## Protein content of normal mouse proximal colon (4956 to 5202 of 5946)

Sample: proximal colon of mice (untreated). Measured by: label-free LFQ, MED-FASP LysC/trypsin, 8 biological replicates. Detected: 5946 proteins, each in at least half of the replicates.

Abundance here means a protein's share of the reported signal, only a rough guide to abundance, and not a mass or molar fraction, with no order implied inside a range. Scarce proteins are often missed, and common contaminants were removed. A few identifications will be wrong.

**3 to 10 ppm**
  5730455P16Rik Protein Njmu-R1 [Q9CYI0]
  A4gnt Alpha-1,4-N-acetylglucosaminyltransferase [Q14BT6]
  Abcc10 ATP-binding cassette sub-family C member 10 [Q8R4P9]
  Abhd5 1-acylglycerol-3-phosphate O-acyltransferase ABHD5 [Q9DBL9]
  Abo Histo-blood group ABO system transferase [P38649]
  Actb Actin, beta [E9Q5F4]
  Adam17 Disintegrin and metalloproteinase domain-containing protein 17 [Q9Z0F8]
  Agtrap Type-1 angiotensin II receptor-associated protein [Q9WVK0]
  Alg12 Dol-P-Man:Man(7)GlcNAc(2)-PP-Dol alpha-1,6-mannosyltransferase [Q8VDB2]
  Alg3 Dol-P-Man:Man(5)GlcNAc(2)-PP-Dol alpha-1,3-mannosyltransferase [Q8K2A8]
  Alkbh7 Alpha-ketoglutarate-dependent dioxygenase alkB homolog 7, mitochondrial [Q9D6Z0]
  Anks1a Ankyrin repeat and SAM domain-containing protein 1A [P59672]
  Anxa8 Annexin A8 [O35640]
  Ap4m1 AP-4 complex subunit mu-1 [Q9JKC7]
  Aplp2 Amyloid beta precursor like protein 2 [Q06335]
  Apob Apolipoprotein B-100 [E9Q414]
  Arhgef28 Rho guanine nucleotide exchange factor 28 [P97433]
  Arhgef40 Rho guanine nucleotide exchange factor 40 [Q3UPH7]
  Arid2 AT-rich interactive domain-containing protein 2 [E9Q7E2]
  Ascc2 Activating signal cointegrator 1 complex subunit 2 [Q91WR3]
  Asf1a Histone chaperone ASF1A [Q9CQE6]
  Atf7ip Activating transcription factor 7-interacting protein 1 [Q7TT18]
  Atpaf1 ATP synthase mitochondrial F1 complex assembly factor 1 [Q811I0]
  B3glct Beta-1,3-glucosyltransferase [Q8BHT6]
  B3GNT2 N-acetyllactosaminide beta-1,3-N-acetylglucosaminyltransferase 2 [Q9Z222]
  Bfar Bifunctional apoptosis regulator [Q8R079]
  Bin2 Bridging integrator 2 [D3Z6Q9]
  Bin3 Bridging integrator 3 [Q9JI08]
  Bltp1 Bridge-like lipid transfer protein family member 1 [A2AAE1]
  Bms1 BMS1 homolog, ribosome assembly protein (Yeast) [Q6PGF5]
  Btnl6 Butyrophilin-like 6 [A2CG22]
  Bysl Bystin [O54825]
  Cap2 Adenylyl cyclase-associated protein 2 [Q9CYT6]
  Cd14 Monocyte differentiation antigen CD14 [P10810]
  Cd163 Scavenger receptor cysteine-rich type 1 protein M130 [Q2VLH6]
  Cd2bp2 CD2 antigen cytoplasmic tail-binding protein 2 [Q9CWK3]
  Cd36 Platelet glycoprotein 4 [Q08857]
  Cdc123 Translation initiation factor eIF2 assembly protein [Q8CII2]
  Cdc42ep4 Cdc42 effector protein 4 [Q9JM96]
  Cdk7 Cyclin-dependent kinase 7 [Q03147]
  Cers4 Ceramide synthase 4 [Q9D6J1]
  Chd7 Chromodomain-helicase-DNA-binding protein 7 [A2AJK6]
  Chl1 Neural cell adhesion molecule L1-like protein [P70232]
  Clec2d C-type lectin domain family 2 member D [Q91V08]
  Clk3 Dual specificity protein kinase CLK3 [O35492]
  Cmtm6 CKLF-like MARVEL transmembrane domain-containing protein 6 [Q9CZ69]
  Cnot6l CCR4-NOT transcription complex subunit 6-like [Q8VEG6]
  Commd1 COMM domain-containing protein 1 [Q8K4M5]
  Commd7 COMM domain-containing protein 7 [Q8BG94]
  Commd8 COMM domain-containing protein 8 [Q9CZG3]
  Coq7 NADPH-dependent 3-demethoxyubiquinone 3-hydroxylase, mitochondrial [P97478]
  Cox7a2l Cytochrome c oxidase subunit 7A2-like, mitochondrial [Q61387]
  Cracd Capping protein-inhibiting regulator of actin dynamics [Q5PR69]
  Cwf19l1 CWF19-like protein 1 [Q8CI33]
  Cyp2d10 Cytochrome P450 2D10 [P24456]
  Cyp39a1 24-hydroxycholesterol 7-alpha-hydroxylase [Q9JKJ9]
  Dapk2 Death-associated protein kinase 2 [Q8VDF3]
  Dicer1 Endoribonuclease Dicer [Q8R418]
  Dnajc19 Mitochondrial import inner membrane translocase subunit TIM14 [Q9CQV7]
  Dnajc21 DnaJ homolog subfamily C member 21 [E9Q8D0]
  Dph1 2-(3-amino-3-carboxypropyl)histidine synthase subunit 1 [Q5NCQ5]
  Dpp4 Dipeptidyl peptidase 4 [P28843]
  Dyrk1a Dual specificity tyrosine-phosphorylation-regulated kinase 1A [Q61214]
  Ear2 Eosinophil cationic protein 2 [P97425]
  Ehmt2 Histone-lysine N-methyltransferase EHMT2 [Q9Z148]
  Eif2d Eukaryotic translation initiation factor 2D [Q61211]
  Eipr1 EARP and GARP complex-interacting protein 1 [Q8K0G5]
  Elp4 Elongator complex protein 4 [Q9ER73]
  Ep400 E1A-binding protein p400 [Q8CHI8]
  Eva1b Protein eva-1 homolog B [Q8K2Y3]
  Exoc6 Exocyst complex component 6 [Q8R313]
  Exog Nuclease EXOG, mitochondrial [Q8C163]
  Far2 Fatty acyl-CoA reductase 2 [Q7TNT2]
  Fhip2b FHF complex subunit HOOK-interacting protein 2B [Q80YR2]
  Ftsj3 pre-rRNA 2'-O-ribose RNA methyltransferase FTSJ3 [Q9DBE9]
  Fyco1 FYVE and coiled-coil domain-containing protein 1 [Q8VDC1]
  Gatm Glycine amidinotransferase, mitochondrial [Q9D964]
  Gcsh Glycine cleavage system H protein, mitochondrial [Q91WK5]
  Gemin4 Gem (Nuclear organelle) associated protein 4 [Q6P6L6]
  Gipc1 PDZ domain-containing protein GIPC1 [Q9Z0G0]
  Glb1l Beta-galactosidase-1-like protein [Q8VC60]
  Gm45062 Predicted gene 45062 [E0CZ38]
  Gnb4 Guanine nucleotide-binding protein subunit beta-4 [P29387]
  Gnpat Dihydroxyacetone phosphate acyltransferase [P98192]
  Gpc1 Glypican-1 [Q9QZF2]
  Gpkow G-patch domain and KOW motifs-containing protein [Q56A08]
  Gramd2b GRAM domain-containing protein 2B [Q6PEM6]
  Gstm7 Glutathione S-transferase Mu 7 [Q80W21]
  Hlcs Biotin--protein ligase [Q920N2]
  Hltf Helicase-like transcription factor [Q6PCN7]
  Hoga1 4-hydroxy-2-oxoglutarate aldolase, mitochondrial [Q9DCU9]
  Hook3 Protein Hook homolog 3 [Q8BUK6]
  Ighg3 Ig gamma-3 chain C region [P03987]
  Ighv1-76 Immunoglobulin heavy variable 1-76 [A0A0B4J1N0]
  Igsf3 Immunoglobulin superfamily member 3 [Q6ZQA6]
  Ikbip Inhibitor of nuclear factor kappa-B kinase-interacting protein [Q9DBZ1]
  Ikbkg NF-kappa-B essential modulator [O88522]
  Inava Innate immunity activator protein [Q7TN12]
  Irf2bpl Probable E3 ubiquitin-protein ligase IRF2BPL [Q8K3X4]
  Isoc2b Isochorismatase domain-containing protein 2B [Q9DCC7]
  Itpkc Inositol-trisphosphate 3-kinase C [Q7TS72]
  Kif13a Kinesin-like protein KIF13A [Q9EQW7]
  Klf4 Krueppel-like factor 4 [Q60793]
  Lamtor4 Ragulator complex protein LAMTOR4 [Q8CF66]
  Lmcd1 LIM and cysteine-rich domains protein 1 [Q8VEE1]
  Lpar1 Lysophosphatidic acid receptor 1 [P61793]
  Lrrc8c Volume-regulated anion channel subunit LRRC8C [Q8R502]
  Mab21l4 Protein mab-21-like 4 [Q8CEZ4]
  Mad1l1 Mitotic spindle assembly checkpoint protein MAD1 [Q9WTX8]
  Malsu1 Mitochondrial assembly of ribosomal large subunit protein 1 [Q9CWV0]
  Mapkapk3 MAP kinase-activated protein kinase 3 [Q3UMW7]
  Max Protein max [P28574]
  Med24 Mediator of RNA polymerase II transcription subunit 24 [Q99K74]
  Mgat4b Alpha-1,3-mannosyl-glycoprotein 4-beta-N-acetylglucosaminyltransferase B [Q812F8]
  Mrpl32 Large ribosomal subunit protein bL32m [Q9DCI9]
  Mtmr1 Phosphatidylinositol-3-phosphate phosphatase MTMR1 [Q9Z2C4]
  Mtmr2 Phosphatidylinositol-3,5-bisphosphate 3-phosphatase MTMR2 [Q9Z2D1]
  Mtmr6 Phosphatidylinositol-3,5-bisphosphate 3-phosphatase MTMR6 [Q8VE11]
  Nbea Neurobeachin [Q9EPN1]
  Nexn Nexilin [Q7TPW1]
  Nip7 60S ribosome subunit biogenesis protein NIP7 homolog [Q9CXK8]
  Nle1 Notchless protein homolog 1 [Q8VEJ4]
  Nol11 Nucleolar protein 11 [Q8BJW5]
  Nol4l Nucleolar protein 4-like [Q6DIB4]
  Nol6 Nucleolar protein 6 [Q8R5K4]
  Nrbp2 Nuclear receptor-binding protein 2 [Q91V36]
  Ntmt1 N-terminal Xaa-Pro-Lys N-methyltransferase 1 [Q8R2U4]
  Nxn Nucleoredoxin [P97346]
  Oard1 ADP-ribose glycohydrolase OARD1 [Q8R5F3]
  Orc4 Origin recognition complex subunit 4 [O88708]
  Ormdl3 ORM1-like protein 3 [Q9CPZ6]
  Osbpl10 Oxysterol-binding protein-related protein 10 [S4R1M9]
  Oxa1l Mitochondrial inner membrane protein OXA1L [Q8BGA9]
  Oxr1 Oxidation resistance protein 1 [Q4KMM3]
  P01638 Ig kappa chain V-V region L6
  Pald1 Paladin [P70261]
  Pank2 Pantothenate kinase 2, mitochondrial [Q7M753]
  Pard3b Partitioning defective 3 homolog B [Q9CSB4]
  Patj InaD-like protein [Q63ZW7]
  Pbdc1 Protein PBDC1 [Q9D0B6]
  Pcbd2 Pterin-4-alpha-carbinolamine dehydratase 2 [Q9CZL5]
  Pcif1 mRNA (2'-O-methyladenosine-N(6)-)-methyltransferase [P59114]
  Pdss1 All trans-polyprenyl-diphosphate synthase PDSS1 [Q33DR2]
  Peak1 Inactive tyrosine-protein kinase PEAK1 [Q69Z38]
  Pex7 Peroxisomal targeting signal 2 receptor [P97865]
  Phf24 PHD finger protein 24 [Q80TL4]
  Phkb Phosphorylase b kinase regulatory subunit beta [Q7TSH2]
  Phlpp2 PH domain leucine-rich repeat-containing protein phosphatase 2 [Q8BXA7]
  Pigg Phosphatidylinositol glycan anchor biosynthesis, class G [D3Z3Y1]
  Pik3c3 Phosphatidylinositol 3-kinase catalytic subunit type 3 [Q6PF93]
  Plcb4 Phosphoinositide phospholipase C [Q91UZ1]
  Pmvk Phosphomevalonate kinase [Q9D1G2]
  Polr2d DNA-directed RNA polymerase II subunit RPB4 [Q9D7M8]
  Polr2j DNA-directed RNA polymerase II subunit RPB11 [O08740]
  Polr3c DNA-directed RNA polymerase III subunit RPC3 [Q9D483]
  Ppic Peptidyl-prolyl cis-trans isomerase C [P30412]
  Ppp1r13l RelA-associated inhibitor [Q5I1X5]
  Prcc Papillary Renal Cell carcinoma (Translocation-associated) [Q9EQC8]
  Prkdc DNA-dependent protein kinase catalytic subunit [P97313]
  Prkg2 cGMP-dependent protein kinase 2 [Q61410]
  Prxl2a Peroxiredoxin-like 2A [Q9CYH2]
  Pstpip2 Proline-serine-threonine phosphatase-interacting protein 2 [Q99M15]
  Pten Phosphatidylinositol 3,4,5-trisphosphate 3-phosphatase and dual-specificity protein phosphatase PTEN [O08586]
  Pum3 Pumilio homolog 3 [Q8BKS9]
  Pus10 tRNA pseudouridine synthase Pus10 [Q9D3U0]
  Pxk PX domain-containing protein kinase-like protein [Q8BX57]
  Qki KH domain-containing RNA-binding protein QKI [Q9QYS9]
  Rab22a Ras-related protein Rab-22A [P35285]
  Rabggtb Geranylgeranyl transferase type-2 subunit beta [P53612]
  Rbm7 RNA-binding protein 7 [Q9CQT2]
  Rbpms RNA-binding protein with multiple splicing [Q9WVB0]
  Rdh10 Retinol dehydrogenase 10 [Q8VCH7]
  Rfc1 Replication factor C subunit 1 [P35601]
  Rhob Rho-related GTP-binding protein RhoB [P62746]
  Rint1 RAD50-interacting protein 1 [Q8BZ36]
  Rnf123 E3 ubiquitin-protein ligase RNF123 [Q5XPI3]
  Rnf14 E3 ubiquitin-protein ligase RNF14 [Q9JI90]
  Rtf1 RNA polymerase-associated protein RTF1 homolog [A2AQ19]
  Sap30bp SAP30-binding protein [Q02614]
  Scaf8 SR-related and CTD-associated factor 8 [Q6DID3]
  Scd2 Stearoyl-CoA desaturase 2 [P13011]
  Sdc4 Syndecan-4 [O35988]
  Sdhaf1 Succinate dehydrogenase assembly factor 1, mitochondrial [Q3U276]
  Serinc3 Serine incorporator 3 [Q9QZI9]
  Sfr1 Swi5-dependent recombination DNA repair protein 1 homolog [Q8BP27]
  Sgce Epsilon-sarcoglycan [O70258]
  Sh3kbp1 SH3 domain-containing kinase-binding protein 1 [Q8R550]
  Slc25a42 Mitochondrial coenzyme A transporter SLC25A42 [Q8R0Y8]
  Slc38a10 Solute carrier family 38 member 10 [Q5I012]
  Slc66a3 Solute carrier family 66 member 3 [Q8C6U2]
  Slc7a7 Y+L amino acid transporter 1 [Q9Z1K8]
  Smad3 Mothers against decapentaplegic homolog 3 [Q8BUN5]
  Smg9 Nonsense-mediated mRNA decay factor SMG9 [Q9DB90]
  Smim20 Small integral membrane protein 20 [D3Z7Q2]
  Sp100 Nuclear autoantigen Sp-100 [O35892]
  Spag7 Sperm-associated antigen 7 [Q7TNE3]
  Sparc SPARC [P07214]
  Specc1l Cytospin-A [Q2KN98]
  Spg21 Maspardin [Q9CQC8]
  Spryd7 SPRY domain-containing protein 7 [Q3TFQ1]
  Sqle Squalene monooxygenase [P52019]
  Srcap Snf2-related CREBBP activator protein [A0A087WNX7]
  Srxn1 Sulfiredoxin-1 [Q9D975]
  Stard7 StAR-related lipid transfer protein 7, mitochondrial [Q8R1R3]
  Stk16 Serine/threonine-protein kinase 16 [O88697]
  Stn1 CST complex subunit STN1 [Q8K2X3]
  Stxbp5 Syntaxin-binding protein 5 [Q8K400]
  Styk1 Tyrosine-protein kinase STYK1 [Q6J9G1]
  Suz12 Polycomb protein Suz12 [Q80U70]
  Szrd1 SUZ RNA-binding domain-containing [Q6NXN1]
  Tbc1d1 TBC1 domain family member 1 [Q60949]
  Tbc1d5 TBC1 domain family member 5 [Q80XQ2]
  Tbl1x F-box-like/WD repeat-containing protein TBL1X [Q9QXE7]
  Tceal3 Transcription elongation factor A protein-like 3 [Q8R0A5]
  Tcn2 Transcobalamin-2 [O88968]
  Thbs1 Thrombospondin-1 [P35441]
  Tlr3 Toll-like receptor 3 [Q99MB1]
  Tmed1 Transmembrane emp24 domain-containing protein 1 [Q3V009]
  Tmem120a Transmembrane protein 120A [Q8C1E7]
  Tmem14c Transmembrane protein 14C [Q9CQN6]
  Tmem160 Transmembrane protein 160 [Q9D938]
  Tmem208 Transmembrane protein 208 [Q9CR96]
  Tmem41b Transmembrane protein 41B [Q8K1A5]
  Tmem59 Transmembrane protein 59 [Q9QY73]
  Toe1 Target of EGR1 protein 1 [Q9D2E2]
  Traf6 TNF receptor-associated factor 6 [P70196]
  Trim26 Tripartite motif-containing protein 26 [Q99PN3]
  Trmt61a tRNA (adenine(58)-N(1))-methyltransferase catalytic subunit TRMT61A [Q80XC2]
  Tsr2 Pre-rRNA-processing protein TSR2 homolog [Q8C8T8]
  Tut1 Speckle targeted PIP5K1A-regulated poly(A) polymerase [Q8R3F9]
  Tyms Thymidylate synthase [P07607]
  Ubap1 Ubiquitin-associated protein 1 [Q8BH48]
  Uhrf1 E3 ubiquitin-protein ligase UHRF1 [Q8VDF2]
  Unc13d Protein unc-13 homolog D [B2RUP2]
  Urah 5-hydroxyisourate hydrolase [Q9CRB3]
  Usp48 Ubiquitin carboxyl-terminal hydrolase 48 [Q3V0C5]
  Utp15 U3 small nucleolar RNA-associated protein 15 homolog [Q8C7V3]
  Vps4a Vacuolar protein sorting-associated protein 4A [Q8VEJ9]
  Vtn Vitronectin [P29788]
  Wac WW domain-containing adapter protein with coiled-coil [Q924H7]
  Wdr7 WD repeat-containing protein 7 [Q920I9]
  Wiz Protein Wiz [O88286]
  Zc3h14 Zinc finger CCCH domain-containing protein 14 [Q8BJ05]
  Zfp334 Zinc finger protein 334 [A2A4U6]
  Zmat2 Zinc finger matrin-type protein 2 [Q9CPW7]
  Znf830 Zinc finger protein 830 [Q8R1N0]
  Znrf2 E3 ubiquitin-protein ligase ZNRF2 [Q71FD5]